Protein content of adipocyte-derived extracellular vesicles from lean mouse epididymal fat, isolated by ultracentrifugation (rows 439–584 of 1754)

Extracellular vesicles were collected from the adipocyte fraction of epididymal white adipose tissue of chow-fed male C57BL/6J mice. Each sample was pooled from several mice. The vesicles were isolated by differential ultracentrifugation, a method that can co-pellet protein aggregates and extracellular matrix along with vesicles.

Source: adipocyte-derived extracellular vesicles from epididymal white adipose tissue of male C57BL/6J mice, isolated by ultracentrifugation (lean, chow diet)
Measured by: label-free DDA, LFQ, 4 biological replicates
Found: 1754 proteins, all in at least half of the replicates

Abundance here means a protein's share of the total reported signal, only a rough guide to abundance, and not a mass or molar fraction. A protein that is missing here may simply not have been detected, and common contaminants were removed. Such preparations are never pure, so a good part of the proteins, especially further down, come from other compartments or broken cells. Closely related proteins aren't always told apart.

| Rank | Symbol | Abundance (ppm) | Seen in | Known location |
| --- | --- | --- | --- | --- |
| 439 | Mtarc2 | 200 | 4/4 | mitochondrion and peroxisome |
| 440 | Rpl9 | 200 | 4/4 | cytoplasm |
| 441 | Eftud2 | 200 | 4/4 | nucleus |
| 442 | Rttn | 190 | 2/4 | cytoplasm and cytoskeleton |
| 443 | Txndc5 | 190 | 4/4 | endoplasmic reticulum |
| 444 | Actn4 | 190 | 4/4 | nucleus and cytoplasm |
| 445 | Erlec1 | 190 | 4/4 | endoplasmic reticulum |
| 446 | Fkbp9 | 190 | 4/4 | endoplasmic reticulum |
| 447 | Ogdh | 190 | 4/4 | mitochondrion and nucleus |
| 448 | Gna11 | 190 | 4/4 | cell membrane and cytoplasm |
| 449 | Sts | 190 | 4/4 | microsome membrane and endoplasmic reticulum |
| 450 | Ergic2 | 190 | 4/4 | endoplasmic reticulum and Golgi |
| 451 | Sgcd | 190 | 4/4 | cell membrane and sarcolemma |
| 452 | Sptlc2 | 190 | 3/4 | endoplasmic reticulum |
| 453 | Rpl27a | 190 | 4/4 | cytoplasm |
| 454 | Csnk2b | 190 | 4/4 | nucleus |
| 455 | Rdh11 | 190 | 4/4 | endoplasmic reticulum |
| 456 | Ndufa8 | 180 | 4/4 | mitochondrion |
| 457 | Steap3 | 180 | 4/4 | endosome membrane |
| 458 | Itgam | 180 | 4/4 | cell membrane and membrane raft |
| 459 | Sec62 | 180 | 4/4 | endoplasmic reticulum |
| 460 | Sel1l | 180 | 4/4 | endoplasmic reticulum |
| 461 | Gpx4 | 180 | 4/4 | mitochondrion and cytoplasm |
| 462 | Man2a2 | 180 | 4/4 | Golgi |
| 463 | Mgst3 | 180 | 4/4 | mitochondrion |
| 464 | Tbl2 | 180 | 4/4 |  |
| 465 | Tm9sf4 | 180 | 4/4 | membrane and Golgi |
| 466 | Sec61b | 180 | 4/4 | endoplasmic reticulum |
| 467 | Cdipt | 180 | 4/4 | endoplasmic reticulum and cell membrane |
| 468 | Ugt1a6b | 180 | 4/4 |  |
| 469 | Chpt1 | 180 | 4/4 | Golgi |
| 470 | Etfb | 180 | 4/4 | mitochondrion |
| 471 | Rab10 | 180 | 4/4 | cytoplasmic vesicle membrane and Golgi |
| 472 | H2-Aa | 180 | 4/4 | membrane |
| 473 | Serpina3k | 180 | 4/4 | secreted |
| 474 | Pkm | 170 | 4/4 | cytoplasm and nucleus |
| 475 | Aldh1a1 | 170 | 4/4 | cytoplasm and cytosol |
| 476 | Aoc1l3 | 170 | 3/4 |  |
| 477 | Rps5 | 170 | 4/4 | cytoplasm and nucleus |
| 478 | Atp9a | 170 | 4/4 | early endosome membrane and recycling endosome membrane |
| 479 | Macroh2a1 | 170 | 4/4 | nucleus and chromosome |
| 480 | Maoa | 170 | 4/4 | mitochondrion |
| 481 | Rps23 | 170 | 4/4 | cytoplasm and cytosol |
| 482 | Dnajc13 | 170 | 4/4 |  |
| 483 | Cd47 | 170 | 4/4 | cell membrane |
| 484 | Rps7 | 170 | 4/4 | cytoplasm and cytoskeleton |
| 485 | Acadl | 170 | 4/4 | mitochondrion |
| 486 | Hm13 | 170 | 4/4 | endoplasmic reticulum and membrane |
| 487 | Slc27a4 | 170 | 4/4 | endoplasmic reticulum |
| 488 | Psma3 | 170 | 4/4 | cytoplasm and nucleus |
| 489 | Myl9 | 170 | 4/4 | cytoplasm and cytoskeleton |
| 490 | Vamp8 | 170 | 4/4 | lysosome and late endosome membrane |
| 491 | Psap | 170 | 4/4 | secreted and lysosome |
| 492 | Vapa | 170 | 4/4 | endoplasmic reticulum and cell membrane |
| 493 | B3glct | 170 | 4/4 | endoplasmic reticulum |
| 494 | Cd9 | 160 | 4/4 | cell membrane and membrane |
| 495 | Myh10 | 160 | 4/4 | cell projection and lamellipodium |
| 496 | Sgpl1 | 160 | 4/4 | endoplasmic reticulum |
| 497 | Pcca | 160 | 4/4 | mitochondrion |
| 498 | Vtn | 160 | 4/4 | secreted and extracellular space |
| 499 | Cpd | 160 | 4/4 | cell membrane |
| 500 | Get3 | 160 | 4/4 | cytoplasm and endoplasmic reticulum |
| 501 | Hpx | 160 | 4/4 | secreted |
| 502 | Slc25a10 | 160 | 4/4 | mitochondrion |
| 503 | Nsdhl | 160 | 4/4 | endoplasmic reticulum and lipid droplet |
| 504 | Aspn | 160 | 4/4 | secreted and extracellular space |
| 505 | Cybc1 | 160 | 4/4 | endoplasmic reticulum |
| 506 | Myadm | 160 | 3/4 | membrane |
| 507 | G6pdx | 160 | 4/4 | cytoplasm and cytosol |
| 508 | Apoh | 160 | 4/4 | secreted |
| 509 | Tlcd1 | 160 | 3/4 | cell membrane |
| 510 | Msn | 160 | 4/4 | cell membrane and cytoplasm |
| 511 | Prom2 | 160 | 4/4 | apical cell membrane and basolateral cell membrane |
| 512 | Prom1 | 160 | 4/4 | apical cell membrane and cell projection |
| 513 | Aldh3b2 | 160 | 4/4 | lipid droplet |
| 514 | Apoa2 | 160 | 4/4 | secreted |
| 515 | Abcd2 | 160 | 4/4 | peroxisome |
| 516 | Ldha | 150 | 4/4 | cytoplasm |
| 517 | Uqcrh | 150 | 4/4 | mitochondrion |
| 518 | Mfge8 | 150 | 4/4 | membrane and secreted |
| 519 | Dnajc3 | 150 | 4/4 | endoplasmic reticulum |
| 520 | Rps28 | 150 | 4/4 | cytoplasm and cytosol |
| 521 | Sec61a1 | 150 | 4/4 | endoplasmic reticulum |
| 522 | Extl3 | 150 | 4/4 | endoplasmic reticulum and Golgi |
| 523 | Vdac3 | 150 | 4/4 | mitochondrion and membrane |
| 524 | Vcp | 150 | 4/4 | cytoplasm and cytosol |
| 525 | Flna | 150 | 4/4 | cytoplasm and cell cortex |
| 526 | Fam20b | 150 | 4/4 | Golgi |
| 527 | Sec63 | 150 | 4/4 | endoplasmic reticulum |
| 528 | Chdh | 150 | 4/4 | mitochondrion |
| 529 | Cachd1 | 150 | 4/4 | membrane |
| 530 | Hspa13 | 150 | 4/4 | microsome and endoplasmic reticulum |
| 531 | Pofut1 | 150 | 4/4 | endoplasmic reticulum |
| 532 | Fitm2 | 150 | 4/4 | endoplasmic reticulum |
| 533 | Tep1 | 150 | 4/4 | nucleus and chromosome |
| 534 | Mesd | 140 | 4/4 | endoplasmic reticulum |
| 535 | Prdx5 | 140 | 4/4 | mitochondrion and cytoplasm |
| 536 | Aldh6a1 | 140 | 4/4 | mitochondrion |
| 537 | Creld1 | 140 | 4/4 | membrane |
| 538 | B3galt2 | 140 | 4/4 | Golgi |
| 539 | Cyp4b1 | 140 | 4/4 | endoplasmic reticulum and microsome membrane |
| 540 | Aifm1 | 140 | 4/4 | mitochondrion and cytoplasm |
| 541 | Alg5 | 140 | 4/4 | endoplasmic reticulum |
| 542 | Itga1 | 140 | 4/4 | membrane |
| 543 | Manf | 140 | 4/4 | secreted and endoplasmic reticulum |
| 544 | Cd81 | 140 | 4/4 | cell membrane and basolateral cell membrane |
| 545 | Fcgrt | 140 | 4/4 | cell membrane and endosome membrane |
| 546 | Gdi2 | 140 | 4/4 | cytoplasm and membrane |
| 547 | Lrrc59 | 140 | 4/4 | microsome membrane and endoplasmic reticulum |
| 548 | Slc9a6 | 140 | 4/4 | endosome membrane and recycling endosome membrane |
| 549 | Fkbp2 | 140 | 4/4 | endoplasmic reticulum |
| 550 | Decr1 | 140 | 4/4 | mitochondrion |
| 551 | Mug1/Mug2 | 140 | 4/4 | secreted |
| 552 | Cisd1 | 140 | 4/4 | mitochondrion |
| 553 | Emc3 | 140 | 4/4 | endoplasmic reticulum |
| 554 | Apoa4 | 130 | 4/4 | secreted |
| 555 | Aqp1 | 130 | 4/4 | cell membrane |
| 556 | Tmco1 | 130 | 4/4 | endoplasmic reticulum and Golgi |
| 557 | Eno1 | 130 | 4/4 | cytoplasm and cell membrane |
| 558 | Bche | 130 | 4/4 | secreted |
| 559 | Gnb2 | 130 | 4/4 | cytoplasm and perinuclear region |
| 560 | Mtch2 | 130 | 4/4 | mitochondrion |
| 561 | Alcam | 130 | 4/4 | cell membrane and cell projection |
| 562 | Emc2 | 130 | 4/4 | endoplasmic reticulum |
| 563 | Cst3 | 130 | 4/4 | secreted |
| 564 | Gpaa1 | 130 | 4/4 | endoplasmic reticulum |
| 565 | Tmem120a | 130 | 4/4 | cell membrane and nucleus |
| 566 | Slc16a1 | 130 | 4/4 | cell membrane and basolateral cell membrane |
| 567 | Ephx2 | 130 | 4/4 | cytoplasm and peroxisome |
| 568 | Ppia | 130 | 3/4 | cytoplasm and secreted |
| 569 | Tmx1 | 130 | 4/4 | endoplasmic reticulum and mitochondrion |
| 570 | Tpi1 | 130 | 4/4 | cytoplasm |
| 571 | Ero1a | 130 | 4/4 | endoplasmic reticulum and Golgi |
| 572 | Jagn1 | 130 | 4/4 | endoplasmic reticulum |
| 573 | Ptgis | 130 | 4/4 | endoplasmic reticulum |
| 574 | Rpl35 | 120 | 4/4 | cytoplasm |
| 575 | Mgat1 | 120 | 4/4 | Golgi and cytoplasm |
| 576 | Rpl24 | 120 | 3/4 | cytoplasm |
| 577 | Lgals3 | 120 | 4/4 | cytoplasm and nucleus |
| 578 | Sdf2 | 120 | 4/4 | secreted |
| 579 | Hk1 | 120 | 4/4 | mitochondrion and cytoplasm |
| 580 | Txn | 120 | 4/4 | nucleus and cytoplasm |
| 581 | Slc12a4 | 120 | 4/4 | cell membrane |
| 582 | Atp5po | 120 | 3/4 | mitochondrion |
| 583 | Lipe | 120 | 4/4 | cell membrane and membrane |
| 584 | Nme2 | 120 | 4/4 | cytoplasm and cell projection |